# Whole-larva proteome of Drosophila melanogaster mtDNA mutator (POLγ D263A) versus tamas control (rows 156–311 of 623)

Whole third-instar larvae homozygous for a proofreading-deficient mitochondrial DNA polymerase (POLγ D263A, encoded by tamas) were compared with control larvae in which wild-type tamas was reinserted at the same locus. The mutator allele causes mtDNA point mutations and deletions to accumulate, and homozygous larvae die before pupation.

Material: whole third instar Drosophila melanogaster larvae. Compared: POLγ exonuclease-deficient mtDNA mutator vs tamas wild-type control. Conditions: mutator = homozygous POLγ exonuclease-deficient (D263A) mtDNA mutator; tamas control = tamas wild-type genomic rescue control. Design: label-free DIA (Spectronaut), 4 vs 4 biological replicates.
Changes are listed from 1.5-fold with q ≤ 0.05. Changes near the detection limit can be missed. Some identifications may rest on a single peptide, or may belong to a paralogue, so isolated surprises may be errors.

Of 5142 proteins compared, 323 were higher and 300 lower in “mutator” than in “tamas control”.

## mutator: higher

| symbol | name | factor | consistent replicates |
| --- | --- | --- | --- |
| Cpr49Ae | Cuticular protein 49Ae | 2.8-fold | 4/4 |
| Muc26B | Mucin 26B | 2.8-fold | 4/4 |
| Frl | Formin-like protein | 2.8-fold | 4/4 |
| Cyp12e1 | Probable cytochrome P450 12e1, mitochondrial | 2.8-fold | 4/4 |
| Dmel\CG4962 | GEO07736p1 | 2.8-fold | 4/4 |
| Tep1 | TEP1-F | 2.8-fold | 4/4 |
| Gns | SD21168p | 2.8-fold | 4/4 |
| Reg-5 | Rhythmically expressed gene 5 protein | 2.7-fold | 4/4 |
| Spn42Dd | Serine protease inhibitor 42Dd | 2.7-fold | 4/4 |
| Alp9 | alkaline phosphatase | 2.7-fold | 4/4 |
| Mpped | Calcineurin-like phosphoesterase domain-containing protein | 2.7-fold | 4/4 |
| yip7 | trypsin | 2.7-fold | 4/4 |
| Elp2 | Elongator complex protein 2 | 2.7-fold | 4/4 |
| ppk26 | Pickpocket 26 | 2.7-fold | 4/4 |
| Dmel\CG7888 | GH09436p | 2.7-fold | 4/4 |
| Dmel\CG15754 | Uncharacterized protein | 2.7-fold | 4/4 |
| Dmel\CG17928 | Cytochrome b5-related protein | 2.7-fold | 4/4 |
| CG1598 | ATPase ASNA1 homolog | 2.7-fold | 4/4 |
| Mal-B2 | alpha-glucosidase | 2.7-fold | 4/4 |
| Gls | glutaminase | 2.6-fold | 4/4 |
| Cpr65Au | Cuticular protein 65Au, isoform A | 2.6-fold | 4/4 |
| aspr | Asperous, isoform B | 2.6-fold | 4/4 |
| Arc2 | Activity-regulated cytoskeleton associated protein 2 | 2.6-fold | 4/4 |
| Fst | Frost | 2.6-fold | 4/4 |
| Dmel\CG13117 | GEO07195p1 | 2.6-fold | 4/4 |
| caps | Capricious, isoform E | 2.6-fold | 3/3 |
| Dmel\CG10513 | GH13495p | 2.5-fold | 4/4 |
| Jon65Aiii | GH01508p | 2.5-fold | 4/4 |
| Arc1 | Activity-regulated cytoskeleton associated protein 1 | 2.5-fold | 4/4 |
| Dmel\CG13323 | IP04046p | 2.5-fold | 4/4 |
| Ppt1 | Palmitoyl-protein thioesterase 1 | 2.4-fold | 4/4 |
| Mdr49 | Multidrug resistance protein homolog 49 | 2.4-fold | 4/4 |
| Lcp65Ag1/Lcp65Ag2 | Larval cuticle protein 65Ag1 | 2.4-fold | 4/4 |
| CG2909 | ADP-ribosylarginine hydrolase CG2909 | 2.4-fold | 4/4 |
| Pepck2 | Phosphoenolpyruvate carboxykinase [GTP] | 2.4-fold | 4/4 |
| Ctns | Cystinosin | 2.4-fold | 4/4 |
| yellow-c | Protein yellow | 2.3-fold | 4/4 |
| Tl | Protein toll | 2.3-fold | 4/4 |
| P5CS | Delta-1-pyrroline-5-carboxylate synthase | 2.3-fold | 4/4 |
| MAGE | MAGE | 2.3-fold | 4/4 |
| CG14762-RA | MIP14966p | 2.3-fold | 4/4 |
| Dmel\CG6933 | LP24295p | 2.3-fold | 4/4 |
| CG5822 | LP22840p | 2.3-fold | 4/4 |
| Nepl4 | Neprilysin-like 4 | 2.3-fold | 4/4 |
| frac | Faulty attraction, isoform F | 2.3-fold | 4/4 |
| Dmel\CG17738 | GEO07177p1 | 2.3-fold | 4/4 |
| trol | Terribly reduced optic lobes, isoform AU | 2.3-fold | 4/4 |
| Dmel\CG3987 | GH09123p | 2.2-fold | 4/4 |
| Dmel\CG6357 | Cathepsin propeptide inhibitor domain-containing protein | 2.2-fold | 4/4 |
| nAChRbeta3 | Nicotinic acetylcholine receptor beta 3 (Dbeta3) subunit | 2.2-fold | 4/4 |
| Dmel\CG10799 | IP16508p | 2.2-fold | 4/4 |
| Acbp6 | Acyl-CoA binding protein 6, isoform A | 2.2-fold | 4/4 |
| CG31554 | Uncharacterized protein, isoform G | 2.2-fold | 4/4 |
| Dmel\CG18327 | Uncharacterized protein, isoform A | 2.2-fold | 4/4 |
| Jon99Cii/Jon99Ciii | Serine protease 1 | 2.2-fold | 4/4 |
| HDC06631 | Peptidase S1 domain-containing protein | 2.2-fold | 4/4 |
| Cpr65Ay | Cuticular protein 65Ay | 2.2-fold | 4/4 |
| CAH2 | carbonic anhydrase | 2.2-fold | 4/4 |
| Dmel\CG18596 | LP02352p | 2.2-fold | 4/4 |
| Rab21 | Rab21, isoform A | 2.2-fold | 4/4 |
| Dmel\CG2076 | RH72958p | 2.2-fold | 4/4 |
| Alr | Sulfhydryl oxidase | 2.2-fold | 4/4 |
| Mipp2 | Multiple inositol polyphosphate phosphatase 1 | 2.1-fold | 4/4 |
| AdipoR | Adiponectin receptor protein | 2.1-fold | 4/4 |
| chr3R_10081851_10082659.0 | Serine protease gd N-terminal domain-containing protein | 2.1-fold | 4/4 |
| apn | Protein apnoia | 2.1-fold | 4/4 |
| GstO1 | Glutathione S transferase O1 | 2.1-fold | 4/4 |
| Dmel\CG13124 | GH06222p | 2.1-fold | 4/4 |
| Dmel\CG1774 | GH08048p | 2.1-fold | 4/4 |
| CT28495 | GH22994p | 2.1-fold | 4/4 |
| Dmel\CG6310 | AT03632p | 2.1-fold | 4/4 |
| vir-1 | GH02216p | 2.1-fold | 4/4 |
| Shawn | Solute carrier family 25 protein Shawn | 2.1-fold | 4/4 |
| GstE6 | Glutathione S transferase E6 | 2.1-fold | 4/4 |
| Fuca | Putative alpha-L-fucosidase | 2.1-fold | 4/4 |
| Dmel\CG5080 | LD34147p | 2.1-fold | 4/4 |
| mfas | MIP15217p | 2.1-fold | 4/4 |
| Hsp68 | Heat shock protein 68 | 2-fold | 4/4 |

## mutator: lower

| gene | protein name | factor | consistent replicates |
| --- | --- | --- | --- |
| ND-30 | NADH dehydrogenase [ubiquinone] iron-sulfur protein 3, mitochondrial | 2.6-fold | 4/4 |
| Dmel\CG7724 | GH25466p | 2.6-fold | 4/4 |
| ND-42 | NADH dehydrogenase [ubiquinone] 1 alpha subcomplex subunit 10, mitochondrial | 2.6-fold | 4/4 |
| ND-20 | Probable NADH dehydrogenase [ubiquinone] iron-sulfur protein 7, mitochondrial | 2.6-fold | 4/4 |
| Dmel\CG1637 | Purple acid phosphatase | 2.5-fold | 4/4 |
| mRpS14 | 28S ribosomal protein S14, mitochondrial | 2.5-fold | 4/4 |
| Dmel\CG6034 | Amine oxidase domain-containing protein | 2.5-fold | 4/4 |
| ND-B22 | NADH dehydrogenase [ubiquinone] 1 beta subcomplex subunit 9 | 2.5-fold | 4/4 |
| ND-B12 | NADH dehydrogenase [ubiquinone] 1 beta subcomplex subunit 3 | 2.5-fold | 4/4 |
| sro | Short-chain dehydrogenase/reductase | 2.5-fold | 4/4 |
| ND-75 | NADH-ubiquinone oxidoreductase 75 kDa subunit, mitochondrial | 2.5-fold | 4/4 |
| ND-B14.7 | NADH dehydrogenase [ubiquinone] 1 alpha subcomplex subunit 11 | 2.5-fold | 4/4 |
| Orct | Organic cation transporter protein | 2.5-fold | 4/4 |
| BEST:CK00246 | Novel acetylcholine receptor chaperone | 2.5-fold | 4/4 |
| Dmel\CG17776 | GEO10196p1 | 2.5-fold | 4/4 |
| ND-49 | Complex I-49kD | 2.5-fold | 4/4 |
| Dmel\CG31075 | Uncharacterized protein, isoform A | 2.4-fold | 4/4 |
| ND-23 | NADH dehydrogenase (ubiquinone) 23 kDa subunit | 2.4-fold | 4/4 |
| mTTF | Transcription termination factor, mitochondrial | 2.4-fold | 4/4 |
| Dmel\CG10560 | GH11066p | 2.4-fold | 4/4 |
| CT39634 | Uncharacterized protein, isoform B | 2.4-fold | 4/4 |
| Dmel\CG6125 | RE31140p | 2.4-fold | 2/2 |
| Pomp | GEO05038p1 | 2.3-fold | 4/4 |
| ND-51L1 | NADH dehydrogenase [ubiquinone] flavoprotein 1, mitochondrial | 2.3-fold | 4/4 |
| Dmel\CG9360 | RH17287p | 2.3-fold | 4/4 |
| ND-SGDH | NADH dehydrogenase [ubiquinone] 1 beta subcomplex subunit 5, mitochondrial | 2.3-fold | 4/4 |
| ND-PDSW | NADH dehydrogenase [ubiquinone] 1 beta subcomplex subunit 10 | 2.3-fold | 4/4 |
| ND-B17 | GM23292p | 2.3-fold | 4/4 |
| ND-B14.5B | NADH dehydrogenase [ubiquinone] 1 subunit C2 | 2.3-fold | 4/4 |
| GNBP2 | Gram-negative bacteria-binding protein 2 | 2.3-fold | 4/4 |
| Dmel\CG9498 | FI04444p | 2.3-fold | 4/4 |
| EG:63B12.11 | GEO02601p1 | 2.3-fold | 4/4 |
| AANATL2 | Arylalkylamine N-acetyltransferase-like 2 | 2.3-fold | 4/4 |
| slmb | Supernumerary limbs, isoform B | 2.3-fold | 4/4 |
| G6pd | Glucose-6-phosphate 1-dehydrogenase | 2.3-fold | 4/4 |
| levy | Levy, isoform A | 2.2-fold | 4/4 |
| Cyp6d5 | Probable cytochrome P450 6d5 | 2.2-fold | 4/4 |
| mt:ND5 | NADH-ubiquinone oxidoreductase chain 5 | 2.2-fold | 4/4 |
| Jheh2 | Epoxide hydrolase | 2.2-fold | 4/4 |
| cype | Cyclope, isoform A | 2.2-fold | 4/4 |
| mt:CoII | Cytochrome c oxidase subunit 2 | 2.2-fold | 4/4 |
| Dmel\CG12848 | IP05433p | 2.2-fold | 4/4 |
| Pde1c | Dual specificity calcium/calmodulin-dependent 3',5'-cyclic nucleotide phosphodiesterase 1 | 2.2-fold | 4/4 |
| Dmel\CG15553 | Proton-coupled folate transporter | 2.2-fold | 4/4 |
| Jheh1 | Epoxide hydrolase | 2.2-fold | 4/4 |
| CG7647 | Carboxypeptidase | 2.2-fold | 4/4 |
| Dmel\CG34316 | IP17226p | 2.2-fold | 4/4 |
| Gfat1 | glutamine--fructose-6-phosphate transaminase (isomerizing) | 2.2-fold | 4/4 |
| Dmel\CG10184 | LD34157p | 2.2-fold | 4/4 |
| Ugt37C2 | UDP-glycosyltransferase family 37 member C2, isoform A | 2.2-fold | 4/4 |
| mRpS7 | Small ribosomal subunit protein uS7m | 2.2-fold | 4/4 |
| Dmel\CG8665 | 10-formyltetrahydrofolate dehydrogenase | 2.1-fold | 4/4 |
| mRpS16 | Small ribosomal subunit protein bS16m | 2.1-fold | 4/4 |
| COX5A | Cytochrome c oxidase subunit 5A, mitochondrial | 2.1-fold | 4/4 |
| mRpL9 | Large ribosomal subunit protein bL9m | 2.1-fold | 4/4 |
| CRIF | Large ribosomal subunit protein mL64 | 2.1-fold | 4/4 |
| bonsai | Small ribosomal subunit protein uS15m | 2.1-fold | 4/4 |
| Srx | Sulfiredoxin | 2.1-fold | 4/4 |
| Acox57D-p | Acyl-coenzyme A oxidase | 2.1-fold | 4/4 |
| mRpL48 | Mitochondrial ribosomal protein L48, isoform A | 2.1-fold | 4/4 |
| Hacl | 2-hydroxyacyl-CoA lyase | 2.1-fold | 4/4 |
| mt:ND1 | NADH-ubiquinone oxidoreductase chain 1 | 2.1-fold | 4/4 |
| Cyp6g1 | Cytochrome P450 6g1 | 2.1-fold | 4/4 |
| sm | Smooth, isoform O | 2.1-fold | 4/4 |
| Dmel\CG4586 | Acyl-coenzyme A oxidase | 2.1-fold | 4/4 |
| egh | Beta-1,4-mannosyltransferase egh | 2-fold | 4/4 |
| Jhbp1 | Juvenile hormone binding protein 1 | 2-fold | 4/4 |
| KFase | Kynurenine formamidase | 2-fold | 4/4 |
| Taldo | Probable transaldolase | 2-fold | 4/4 |
| Dmel\CG1143 | Uncharacterized protein, isoform A | 2-fold | 4/4 |
| Sgs5 | Salivary glue protein Sgs-5 | 2-fold | 4/4 |
| BEST:GH11240 | Bifunctional purine biosynthesis protein ATIC | 2-fold | 4/4 |
| COX5B | Cytochrome c oxidase subunit 5B, isoform A | 2-fold | 4/4 |
| Hex-C | Phosphotransferase | 2-fold | 4/4 |
| Lcp2 | Larval cuticle protein 2 | 2-fold | 4/4 |
| Dmel\CG7460 | Uncharacterized protein, isoform B | 2-fold | 4/4 |
| mRpS31 | Small ribosomal subunit protein mS31 | 2-fold | 4/4 |
| Mct1 | EG:103B4.3 protein | 2-fold | 4/4 |